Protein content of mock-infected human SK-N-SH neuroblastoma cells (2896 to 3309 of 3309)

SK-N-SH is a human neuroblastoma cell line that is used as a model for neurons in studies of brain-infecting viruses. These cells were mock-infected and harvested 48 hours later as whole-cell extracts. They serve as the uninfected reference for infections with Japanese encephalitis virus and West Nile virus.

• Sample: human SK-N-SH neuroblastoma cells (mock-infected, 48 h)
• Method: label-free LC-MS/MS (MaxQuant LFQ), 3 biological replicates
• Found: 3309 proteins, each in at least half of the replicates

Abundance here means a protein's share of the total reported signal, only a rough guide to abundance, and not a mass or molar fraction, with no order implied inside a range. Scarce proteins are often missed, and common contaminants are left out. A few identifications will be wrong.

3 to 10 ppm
• AAK1
• ABCB10
• ABCF3
• ADO
• AGAP3
• AKAP9
• ALDH3A2
• ALG1
• ANAPC1
• ANKRD28
• ANTXR2
• APOL2
• ARVCF
• ASCC2
• ASCC3
• ATAD2
• ATG16L1
• ATL2
• ATP2C1
• B3GLCT
• BABAM2
• BCAR1
• BCL7C
• BDH1
• BGN
• BIN1
• BIRC6
• BRAT1
• C17orf75
• CAB39
• CAVIN2
• CCDC22
• CCDC71L
• CCDC86
• CCM2
• CCN1
• CD276
• CD63
• CDC23
• CDC42BPB
• CDK2AP1
• CERT1
• CFAP298
• CGGBP1
• CHD1L
• CHRAC1
• CLASP1
• CLPTM1
• CNOT10
• CNOT3
• CNST
• CNTNAP1
• COG2
• COIL
• COL5A1
• COMMD2
• COMMD8
• CORO1A
• CSNK1A1
• CTPS2
• CUL5
• DAG1
• DCAF1
• DCK
• DCTN5
• DDR2
• DDX10
• DDX19B
• DDX52
• DERA
• DHTKD1
• DNAAF10
• DNAAF5
• DNAJC2
• DNLZ
• DOHH
• DRG2
• DST
• EARS2
• EHBP1L1
• EHMT1
• EHMT2
• EIF1B
• EIF2B4
• EIF2D
• EIF4EBP2
• ELOVL1
• EMC8
• EPB41L1
• EPM2AIP1
• ERGIC2
• ESF1
• ETFDH
• EXOC1
• FBN1
• FBXL18
• FDX1
• FILIP1L
• FNTA
• FOCAD
• FSTL1
• FUCA1
• FZD7
• GABARAPL2
• GALNS
• GAPVD1
• GATD1
• GBF1
• GEMIN4
• GEMIN7
• GET4
• GGA1
• GID8
• GLE1
• GLIPR2
• GMPPA
• GNPAT
• GOLGA1
• GON7
• GPN1
• GPNMB
• GPR107
• GRIPAP1
• GSK3A
• GSK3B
• GTF2A1
• GTF2B
• GTPBP3
• GTPBP6
• GYG1
• HDDC2
• HEATR6
• HEBP1
• HMG20A
• HPF1
• HSD17B8
• HSPA4L
• HYPK
• ICAM1
• IFT27
• IGFBP2
• INPP1
• INTS14
• ISG15
• JUP
• KCMF1
• KDM3B
• KIF13B
• KIF1A/KIF1B
• L3HYPDH
• LACTB2
• LDAH
• LLGL1
• LRSAM1
• LTN1
• LYPLAL1
• MAGED1
• MAN1A1
• MAN2A1
• MAOB
• MAP1S
• MAP7D1
• MAPK3
• MAX
• MBD1
• MBLAC2
• ME1
• MEAK7
• MED15
• MEIS2
• METTL1
• MFN1
• MICAL1
• MICU1
• MMGT1
• MPC2
• MPG
• MPV17
• MRGBP
• MRM3
• MRPS16
• MRPS18C
• MSI1
• MSTO1
• MVD
• MVK
• MZT2A/MZT2B
• NAXD
• NDEL1/NDE1
• NDRG1
• NEDD4
• NELFCD
• NELFE
• NEXN
• NFKB2
• NISCH
• NMD3
• NNMT
• NOP53
• NT5DC1
• NUDT2
• OAS1
• OAS3
• OGFOD1
• OSBPL1A
• OTUD6B
• PALS1
• PAM
• PANX1
• PHC2
• PHIP
• PIGK
• PIP4K2C
• PITHD1
• PLXNA2
• POLA2
• POLR1A
• POLR1B
• POLR2J2/POLR2J/POLR2J3
• PPIL4
• PPP1R10
• PPP1R13L
• PPP2R1B
• PPP3R1
• PPP4R1
• PPWD1
• PREPL
• PRKAG1
• PRRC1
• PSME4
• PTBP3
• PTK2
• PTPN12
• PTRH1
• PUDP
• PUS1
• PYGL
• Q6ZSR9, Uncharacterized protein FLJ45252
• QRSL1
• QSOX2
• QTRT1
• RAB2B
• RAB3B
• RABL2B/RABL2A
• RANBP6
• RB1
• RBBP6
• RBM27
• RBM34
• RCL1
• RDH10
• RDH13
• RETREG3
• RIN1
• RIPK1
• RMDN3
• RNASEH2B
• RNF31
• RPF1
• RPUSD4
• RSL24D1
• RWDD1
• SAR1B
• SCAF1
• SCAMP2
• SCFD2
• SCRN3
• SCYL1
• SEC24A
• SELENOI
• SETD3
• SHOC2
• SIX3/SIX6
• SKIC3
• SLC12A9
• SLC25A15
• SLC7A1
• SLC7A5
• SLIT3
• SMAD2/SMAD3/SMAD9
• SMARCA1
• SMARCAD1
• SNAP91
• SNX4
• SPATS2
• SRR
• SSBP2/SSBP3
• STAG2
• STAMBPL1
• STAT2
• STAT3
• STK39
• STX6
• SUDS3
• SUMF1
• SUN1
• TAOK1
• TBC1D23
• TBK1
• THBS1
• THEM6
• THUMPD3
• TIA1
• TIMM23/TIMM23B
• TIMMDC1
• TMED1
• TMEM126A
• TMEM192
• TMOD2
• TMX2
• TOM1
• TOP2A
• TOR1A
• TP53RK
• TPPP3
• TPRKB
• TRAPPC4
• TRIAP1
• TRIM2
• TRIP11
• TRIP12
• TSEN34
• TTYH3
• TUBGCP2
• TWSG1
• TXNDC9
• TYMS
• UBE2E2/UBE2E1/UBE2E3
• UBE2R2
• UBR5
• UBXN6
• USP19
• USP47
• USP48
• UTP20
• UTP25
• VASN
• VMP1
• VPS13C
• VPS18
• VPS26C
• VPS33A
• VPS41
• VTI1B
• WASF2
• WASHC4
• WASHC5
• WDR11
• WDR4
• WDR48
• WIPF1
• WNK1/WNK4/WNK2
• WRNIP1
• ZC3H11A
• ZC3HAV1L
• ZFPL1
• ZMYM3
• ZNF638

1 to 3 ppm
• AFG2B
• ALKBH5
• ARMC9
• BAG1
• BAZ1A
• CDK13/CDK12
• CHMP7
• CLMP
• COG3
• CUL4A
• DGKA
• DTX3L
• ECD
• EPB41L5/EPB41L4B
• EXOG
• FANCI
• FMR1
• GAK
• GAL
• GOLPH3
• GTF2E2
• GXYLT1
• HEATR3
• HTT
• IFIT1
• INTS11
• INTS4
• IPO11
• KAT7
• LPCAT4
• LRCH4
• LRRC20
• MED1
• NOM1
• NOTCH2
• POLD1
• PTBP2
• QSOX1
• RBM26
• RRM2B
• SAMD4B
• SAMD9
• SCYL2
• SLC25A40
• SLITRK6
• SYNE2
• TASOR
• TRAF2
• TRIM3
• TTI1
• USP4
• VIPAS39
• VPS51
• VPS52
• WDR44
• ZNF281